Small molecules in feces of Swiss Webster mice mono-colonized with Citrobacter portucalensis

Adult male germ-free Swiss Webster mice were colonized with Citrobacter portucalensis, a facultatively anaerobic gut enterobacterium, and kept on standard chow. Feces were collected nine days after colonization. Metabolites were measured by hydrophilic interaction chromatography with positive-mode mass spectrometry and matched to an authentic-standard library.

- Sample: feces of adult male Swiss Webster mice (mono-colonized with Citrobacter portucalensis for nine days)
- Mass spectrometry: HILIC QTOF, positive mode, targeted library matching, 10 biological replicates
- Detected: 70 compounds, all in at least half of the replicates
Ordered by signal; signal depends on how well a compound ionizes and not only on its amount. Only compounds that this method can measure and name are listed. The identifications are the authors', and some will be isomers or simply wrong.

1. Choline	seen in 5 of 10
2. Creatinine
3. Arginine
4. Phenylalanine
5. Leucine or Norleucine	seen in 5 of 10
6. Allo-isoleucine or Isoleucine
7. Creatine
8. Lysine
9. N6,N6,N6-Trimethyllysine
10. N-Acetylputrescine
11. Glycerophosphocholine
12. Betaine
13. Histidine
14. Proline	seen in 5 of 10
15. 1-Methylnicotinamide
16. Deoxycarnitine
17. Alanine
18. Tryptophan
19. Histamine
20. Hypoxanthine
21. Putrescine
22. Taurocholic acid	seen in 5 of 10
23. Glycine	seen in 5 of 10
24. Carnitine
25. Methionine
26. Glutamine
27. 4-Guanidinobutanoic acid
28. Serine
29. 1-Methylguanidine	seen in 5 of 10
30. N-Acetyllysine
31. Cadaverine
32. Acetylcholine	seen in 5 of 10
33. Tauroursodeoxycholic acid	seen in 5 of 10
34. Citrulline	seen in 5 of 10
35. Glutamic acid	seen in 5 of 10
36. Linolenic acid
37. Thiamine
38. Trigonelline
39. Agmatine
40. Asparagine
41. 1,3-Diaminopropane	seen in 5 of 10
42. 2-Aminoadipic acid	seen in 5 of 10
43. Ornithine
44. Aspartic acid
45. Acetylcarnitine
46. 5-Valerolactone
47. Spermine
48. Adenine	seen in 5 of 10
49. Adipic acid	seen in 5 of 10
50. Glucosamine
51. Inosine
52. Allothreonine or Homoserine	seen in 5 of 10
53. Cinnamic acid
54. N-Methyl-aspartic acid	seen in 5 of 10
55. Riboflavin	seen in 5 of 10
56. Cytosine
57. Biliverdin	seen in 5 of 10
58. Mannitol	seen in 5 of 10
59. Diethanolamine	seen in 5 of 10
60. 5-Methoxyindole-3-acetic acid
61. Homocitrulline	seen in 5 of 10
62. 2-Methoxycinnamaldehyde	seen in 5 of 10
63. 5-Methylcytosine
64. 3,5-Dimethoxyphenol
65. Catechol	seen in 5 of 10
66. Ophthalmic acid	seen in 5 of 10
67. 5-Hydroxylysine	seen in 5 of 10
68. Guanosine
69. Trimethylamine N-oxide	seen in 5 of 10
70. Cortisol	seen in 5 of 10

Choline and creatinine together dominate, ahead of free amino acids. N-acetylputrescine, putrescine and cadaverine reflect polyamine production. Deoxycarnitine, the precursor of carnitine, ranks notably high. The 10 replicates exceed the three to eight mice per group in this study, so some are likely repeated samples from the same animals.